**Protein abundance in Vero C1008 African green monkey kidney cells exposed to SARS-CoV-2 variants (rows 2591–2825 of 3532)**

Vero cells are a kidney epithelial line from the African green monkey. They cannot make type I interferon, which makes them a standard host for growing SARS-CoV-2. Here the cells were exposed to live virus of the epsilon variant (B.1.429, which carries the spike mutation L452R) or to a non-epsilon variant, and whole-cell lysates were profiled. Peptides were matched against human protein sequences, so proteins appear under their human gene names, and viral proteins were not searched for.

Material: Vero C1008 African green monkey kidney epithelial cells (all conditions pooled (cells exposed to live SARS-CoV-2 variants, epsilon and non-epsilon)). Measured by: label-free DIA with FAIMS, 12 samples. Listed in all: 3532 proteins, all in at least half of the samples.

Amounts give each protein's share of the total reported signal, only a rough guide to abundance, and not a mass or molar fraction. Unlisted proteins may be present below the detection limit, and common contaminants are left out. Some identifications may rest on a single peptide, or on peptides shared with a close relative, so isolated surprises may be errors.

| rank | gene | accession | abundance (ppm) |
| --- | --- | --- | --- |
| 2591 | FNDC3B | Q53EP0 | 21 |
| 2592 | LRCH3 | Q96II8 | 21 |
| 2593 | FAH | P16930 | 21 |
| 2594 | MFF | Q9GZY8 | 21 |
| 2595 | LRRFIP2 | Q9Y608 | 21 |
| 2596 | PPP2R5E | Q16537 | 21 |
| 2597 | DDX52 | Q9Y2R4 | 21 |
| 2598 | CLDN2 | P57739 | 21 |
| 2599 | TBC1D1 | Q86TI0 | 21 |
| 2600 | UTP4 | Q969X6 | 21 |
| 2601 | LTBP3 | Q9NS15 | 21 |
| 2602 | VPS26C | O14972 | 21 |
| 2603 | MCTS1 | Q9ULC4 | 21 |
| 2604 | FMR1 | Q06787 | 21 |
| 2605 | TUBGCP3 | Q96CW5 | 21 |
| 2606 | ITPA | Q9BY32 | 21 |
| 2607 | UTP20 | O75691 | 21 |
| 2608 | MYO5A | Q9Y4I1 | 21 |
| 2609 | OXR1 | Q8N573 | 21 |
| 2610 | PIPOX | Q9P0Z9 | 21 |
| 2611 | ERC1 | Q8IUD2 | 21 |
| 2612 | THOC5 | Q13769 | 21 |
| 2613 | NHSL3 | Q9P206 | 21 |
| 2614 | SURF4 | O15260 | 21 |
| 2615 | EPM2AIP1 | Q7L775 | 21 |
| 2616 | SNX18 | Q96RF0 | 21 |
| 2617 | PPIL1 | Q9Y3C6 | 21 |
| 2618 | SERINC1 | Q9NRX5 | 21 |
| 2619 | TMED4 | Q7Z7H5 | 21 |
| 2620 | NCOA5 | Q9HCD5 | 21 |
| 2621 | UBE2C | O00762 | 21 |
| 2622 | GLUL | P15104 | 21 |
| 2623 | DPP7 | Q9UHL4 | 21 |
| 2624 | MAN1A2 | O60476 | 21 |
| 2625 | ECI2 | O75521 | 21 |
| 2626 | ASPSCR1 | Q9BZE9 | 21 |
| 2627 | IVNS1ABP | Q9Y6Y0 | 21 |
| 2628 | DDX41 | Q9UJV9 | 21 |
| 2629 | HBS1L | Q9Y450 | 20 |
| 2630 | NAA30 | Q147X3 | 20 |
| 2631 | GFM2 | Q969S9 | 20 |
| 2632 | MCEE | Q96PE7 | 20 |
| 2633 | PIK3R2 | O00459 | 20 |
| 2634 | GBE1 | Q04446 | 20 |
| 2635 | TP53RK | Q96S44 | 20 |
| 2636 | RRM2 | P31350 | 20 |
| 2637 | PI4K2A | Q9BTU6 | 20 |
| 2638 | OTUD7B | Q6GQQ9 | 20 |
| 2639 | H2AC11/H2AC7/H2AC20/… | P0C0S8 | 20 |
| 2640 | HSPA12A | O43301 | 20 |
| 2641 | NT5DC2 | Q9H857 | 20 |
| 2642 | SLK | Q9H2G2 | 20 |
| 2643 | CNOT10 | Q9H9A5 | 20 |
| 2644 | AP1G2 | O75843 | 20 |
| 2645 | GATD3 | P0DPI2 | 20 |
| 2646 | MDN1 | Q9NU22 | 20 |
| 2647 | PREPL | Q4J6C6 | 20 |
| 2648 | NUP85 | Q9BW27 | 20 |
| 2649 | VKORC1L1 | Q8N0U8 | 20 |
| 2650 | TWSG1 | Q9GZX9 | 20 |
| 2651 | SDF4 | Q9BRK5 | 20 |
| 2652 | CLTA | P09496 | 20 |
| 2653 | RPL22L1 | Q6P5R6 | 20 |
| 2654 | UBA5 | Q9GZZ9 | 20 |
| 2655 | PACSIN2 | Q9UNF0 | 20 |
| 2656 | CTSA | P10619 | 20 |
| 2657 | CAMSAP3 | Q9P1Y5 | 20 |
| 2658 | BCS1L | Q9Y276 | 20 |
| 2659 | SLC25A21 | Q9BQT8 | 20 |
| 2660 | STK26 | Q9P289 | 20 |
| 2661 | MRI1 | Q9BV20 | 20 |
| 2662 | MYCBP | Q99417 | 20 |
| 2663 | STRN3 | Q13033 | 20 |
| 2664 | MTERF3 | Q96E29 | 20 |
| 2665 | EPB41L5 | Q9HCM4 | 20 |
| 2666 | ARL8A/ARL8B | Q96BM9 | 19 |
| 2667 | GAR1 | Q9NY12 | 19 |
| 2668 | VPS53 | Q5VIR6 | 19 |
| 2669 | SHC1 | P29353 | 19 |
| 2670 | MRPL58 | Q14197 | 19 |
| 2671 | MAN2B1 | O00754 | 19 |
| 2672 | SWAP70 | Q9UH65 | 19 |
| 2673 | UBE2V1/UBE2V2 | Q13404 | 19 |
| 2674 | TDRKH | Q9Y2W6 | 19 |
| 2675 | EXOC4 | Q96A65 | 19 |
| 2676 | HSPG2 | P98160 | 19 |
| 2677 | CAMLG | P49069 | 19 |
| 2678 | SEPTIN11 | Q9NVA2 | 19 |
| 2679 | DUS3L | Q96G46 | 19 |
| 2680 | USP4 | Q13107 | 19 |
| 2681 | QKI | Q96PU8 | 19 |
| 2682 | WDR75 | Q8IWA0 | 19 |
| 2683 | CREB1 | P16220 | 19 |
| 2684 | NUDT8 | Q8WV74 | 19 |
| 2685 | RAB24 | Q969Q5 | 19 |
| 2686 | NCEH1 | Q6PIU2 | 19 |
| 2687 | SLC4A2 | P04920 | 19 |
| 2688 | MCMBP | Q9BTE3 | 19 |
| 2689 | QNG1 | Q5T6V5 | 19 |
| 2690 | SYNJ2BP | P57105 | 19 |
| 2691 | NSDHL | Q15738 | 19 |
| 2692 | WDR13 | Q9H1Z4 | 19 |
| 2693 | FCSK | Q8N0W3 | 19 |
| 2694 | TMEM263 | Q8WUH6 | 19 |
| 2695 | DGKE | P52429 | 19 |
| 2696 | PDZD8 | Q8NEN9 | 19 |
| 2697 | BCCIP | Q9P287 | 19 |
| 2698 | MGST2 | Q99735 | 19 |
| 2699 | ZRANB2 | O95218 | 19 |
| 2700 | TM9SF4 | Q92544 | 19 |
| 2701 | PLEKHA5 | Q9HAU0 | 19 |
| 2702 | EEFSEC | P57772 | 19 |
| 2703 | TRAPPC8 | Q9Y2L5 | 19 |
| 2704 | AARSD1 | Q9BTE6 | 19 |
| 2705 | MCCC2 | Q9HCC0 | 18 |
| 2706 | ARIH1 | Q9Y4X5 | 18 |
| 2707 | CSTF1 | Q05048 | 18 |
| 2708 | ATPAF2 | Q8N5M1 | 18 |
| 2709 | ELP2 | Q6IA86 | 18 |
| 2710 | MIA3 | Q5JRA6 | 18 |
| 2711 | HDHD3 | Q9BSH5 | 18 |
| 2712 | CTBP2 | P56545 | 18 |
| 2713 | MTFMT | Q96DP5 | 18 |
| 2714 | PRKCD | Q05655 | 18 |
| 2715 | FAM120B | Q96EK7 | 18 |
| 2716 | CCDC43 | Q96MW1 | 18 |
| 2717 | TCTN2 | Q96GX1 | 18 |
| 2718 | B3GLCT | Q6Y288 | 18 |
| 2719 | DHX40 | Q8IX18 | 18 |
| 2720 | YME1L1 | Q96TA2 | 18 |
| 2721 | PEA15 | Q15121 | 18 |
| 2722 | ADPRH | P54922 | 18 |
| 2723 | FANCD2 | Q9BXW9 | 18 |
| 2724 | UBR1 | Q8IWV7 | 18 |
| 2725 | PIK3C2A | O00443 | 18 |
| 2726 | AGO1 | Q9UL18 | 18 |
| 2727 | AAK1 | Q2M2I8 | 18 |
| 2728 | PBXIP1 | Q96AQ6 | 18 |
| 2729 | AUP1 | Q9Y679 | 18 |
| 2730 | MED24 | O75448 | 18 |
| 2731 | RAB23 | Q9ULC3 | 18 |
| 2732 | CDC27 | P30260 | 18 |
| 2733 | ABI1 | Q8IZP0 | 18 |
| 2734 | CYFIP2 | Q96F07 | 18 |
| 2735 | SPATS2L | Q9NUQ6 | 18 |
| 2736 | ENPP4 | Q9Y6X5 | 18 |
| 2737 | FNBP1L | Q5T0N5 | 18 |
| 2738 | SNW1 | Q13573 | 18 |
| 2739 | ARPC1A | Q92747 | 18 |
| 2740 | MED23 | Q9ULK4 | 18 |
| 2741 | DOHH | Q9BU89 | 18 |
| 2742 | VAV2 | P52735 | 18 |
| 2743 | PRKCG/PRKCA | P05129 | 18 |
| 2744 | DPH2 | Q9BQC3 | 18 |
| 2745 | RAB18 | Q9NP72 | 18 |
| 2746 | SPC25 | Q9HBM1 | 18 |
| 2747 | GNAQ | P50148 | 18 |
| 2748 | PEX11G | Q96HA9 | 18 |
| 2749 | ATP6V1D | Q9Y5K8 | 18 |
| 2750 | PITPNM1 | O00562 | 18 |
| 2751 | NOP16 | Q9Y3C1 | 17 |
| 2752 | MRS2 | Q9HD23 | 17 |
| 2753 | TNS1 | Q9HBL0 | 17 |
| 2754 | IRAK1 | P51617 | 17 |
| 2755 | PPFIBP1 | Q86W92 | 17 |
| 2756 | SBF1 | O95248 | 17 |
| 2757 | DHRS13 | Q6UX07 | 17 |
| 2758 | RUFY3 | Q7L099 | 17 |
| 2759 | HELZ2 | Q9BYK8 | 17 |
| 2760 | WDR91 | A4D1P6 | 17 |
| 2761 | PAM16 | Q9Y3D7 | 17 |
| 2762 | OSGEP | Q9NPF4 | 17 |
| 2763 | PRUNE1 | Q86TP1 | 17 |
| 2764 | PLA2G15 | Q8NCC3 | 17 |
| 2765 | CISD1 | Q9NZ45 | 17 |
| 2766 | TAB1 | Q15750 | 17 |
| 2767 | SIN3A | Q96ST3 | 17 |
| 2768 | PDLIM5 | Q96HC4 | 17 |
| 2769 | ATG7 | O95352 | 17 |
| 2770 | BSG | P35613 | 17 |
| 2771 | MANBA | O00462 | 17 |
| 2772 | PARN | O95453 | 17 |
| 2773 | XPOT | O43592 | 17 |
| 2774 | ANAPC1 | Q9H1A4 | 17 |
| 2775 | AGFG1 | P52594 | 17 |
| 2776 | KDM2A | Q9Y2K7 | 17 |
| 2777 | RBM22 | Q9NW64 | 17 |
| 2778 | NLN | Q9BYT8 | 17 |
| 2779 | PIGO | Q8TEQ8 | 17 |
| 2780 | UTP15 | Q8TED0 | 17 |
| 2781 | TMSB15A/TMSB15B | P0CG34 | 17 |
| 2782 | GOLM2 | Q6P4E1 | 17 |
| 2783 | MRPS31 | Q92665 | 17 |
| 2784 | INTS5 | Q6P9B9 | 17 |
| 2785 | ITSN1 | Q15811 | 17 |
| 2786 | SMARCA2/SMARCA4 | P51531 | 17 |
| 2787 | CD44 | P16070 | 17 |
| 2788 | CNNM4 | Q6P4Q7 | 17 |
| 2789 | TOMM34 | Q15785 | 17 |
| 2790 | AKR1B10 | O60218 | 17 |
| 2791 | TBC1D4 | O60343 | 17 |
| 2792 | RAVER2 | Q9HCJ3 | 17 |
| 2793 | UBE4B | O95155 | 17 |
| 2794 | PDLIM4 | P50479 | 17 |
| 2795 | UROD | P06132 | 17 |
| 2796 | ANAPC5 | Q9UJX4 | 17 |
| 2797 | NELFA | Q9H3P2 | 17 |
| 2798 | ACSF3 | Q4G176 | 17 |
| 2799 | CYB5A | P00167 | 17 |
| 2800 | TAFA4 | Q96LR4 | 17 |
| 2801 | WDHD1 | O75717 | 17 |
| 2802 | TOMM70 | O94826 | 17 |
| 2803 | MECP2 | P51608 | 16 |
| 2804 | GOLPH3L | Q9H4A5 | 16 |
| 2805 | RANBP3 | Q9H6Z4 | 16 |
| 2806 | CRAT | P43155 | 16 |
| 2807 | TGS1 | Q96RS0 | 16 |
| 2808 | RICTOR | Q6R327 | 16 |
| 2809 | MISP | Q8IVT2 | 16 |
| 2810 | METTL16 | Q86W50 | 16 |
| 2811 | BAG5 | Q9UL15 | 16 |
| 2812 | L2HGDH | Q9H9P8 | 16 |
| 2813 | RAB10 | P61026 | 16 |
| 2814 | CASP9 | P55211 | 16 |
| 2815 | CRNKL1 | Q9BZJ0 | 16 |
| 2816 | CPT2 | P23786 | 16 |
| 2817 | RIOK2 | Q9BVS4 | 16 |
| 2818 | STXBP3 | O00186 | 16 |
| 2819 | ADD1 | P35611 | 16 |
| 2820 | RTF1 | Q92541 | 16 |
| 2821 | BASP1 | P80723 | 16 |
| 2822 | ASF1A | Q9Y294 | 16 |
| 2823 | SDAD1 | Q9NVU7 | 16 |
| 2824 | CHMP4A | Q9BY43 | 16 |
| 2825 | MPP1 | Q00013 | 16 |